**A0A1D5PWK8 (Synthesis of cytochrome C oxidase 1), Gallus gallus**

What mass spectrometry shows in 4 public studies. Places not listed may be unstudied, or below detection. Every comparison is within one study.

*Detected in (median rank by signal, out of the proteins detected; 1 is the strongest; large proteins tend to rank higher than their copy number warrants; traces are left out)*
- liver — #1700 of 5300 (1 study)
- DT40 cells — #2300 of 5100 (2 studies, 1900 to 2800)
- brain — #3400 of 6300 (1 study)